## Sus scrofa Adipocyte plasma membrane-associated protein (APMAP)

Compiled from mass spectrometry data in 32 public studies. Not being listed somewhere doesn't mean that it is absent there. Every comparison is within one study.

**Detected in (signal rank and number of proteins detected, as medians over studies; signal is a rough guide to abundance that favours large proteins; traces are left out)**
* pituitary gland: rank 97 of 6400 (1 study)
* anterior pituitary cells: rank 140 of 6400 (1 study)
* oocytes: rank 88 of 1700 (1 study)
* granulosa cells: rank 200 of 3700 (2 studies, 64 to 330)
* blood plasma: rank 140 of 1000 (1 study)
* pancreatic ductal organoids: rank 450 of 8300 (1 study)
* liver: rank 360 of 3700 (2 studies, 320 to 410)
* proximal colon: rank 400 of 3500 (1 study)
* vocal fold: rank 280 of 1600 (1 study)
* pancreas: rank 570 of 6500 (2 studies, 520 to 630)
* small intestine submucosa: rank 300 of 1300 (1 study)
* distal colon: rank 480 of 3200 (1 study)
* airway leukocytes: rank 430 of 2400 (1 study)
* bladder urothelium: rank 200 of 490 (1 study)
* IPEC-J2 cells: rank 430 of 2000 (1 study)
* caudate nucleus: rank 730 of 5100 (1 study)
* breast: rank 480 of 2200 (1 study)
* lung: rank 560 of 2800 (2 studies, 330 to 800)
* cecum: rank 640 of 3500 (1 study)
* IPEC-J2 cells (Sus scrofa with Salmonella enterica): rank 510 of 2100 (1 study)
* stomach pylorus: rank 630 of 3000 (1 study)
* peripheral blood mononuclear cells: rank 630 of 2800 (1 study)
* endometrium: rank 870 of 5100 (1 study)
* cerebral cortex: rank 830 of 4600 (1 study)
* ileum: rank 730 of 3300 (1 study)
* duodenum: rank 780 of 3500 (1 study)
* lung: rank 860 of 4200 (2 studies, 830 to 890)
* heart: rank 680 of 2400 (1 study)
* jejunum: rank 850 of 3500 (1 study)
* longissimus dorsi muscle: rank 1000 of 5100 (1 study)
* lung lower lobe: rank 870 of 3200 (1 study)
* lung upper lobe: rank 840 of 2900 (1 study)
* skeletal muscle: rank 880 of 3000 (1 study)
* stomach fundus: rank 810 of 2400 (1 study)
* heart: rank 720 of 1400 (1 study)
* heart left ventricle: rank 1200 of 3500 (1 study)
* kidney: rank 1400 of 3300 (1 study)
* artery: rank 1200 of 2100 (1 study)

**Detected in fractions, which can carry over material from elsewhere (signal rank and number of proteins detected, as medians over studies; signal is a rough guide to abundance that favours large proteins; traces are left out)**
* gastric parietal cells, stimulation-associated vesicles: rank 260 of 2400 (1 study)
* blood plasma, depleted of abundant proteins: rank 230 of 1100 (1 study)
* gastric parietal cells, tubulovesicles: rank 520 of 2400 (1 study)

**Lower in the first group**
* abdominal sepsis with early APRV vs sham laparotomy, in blood plasma of female Yorkshire pigs depleted of abundant proteins, 36 h into the experiment: 2.3× (n=4)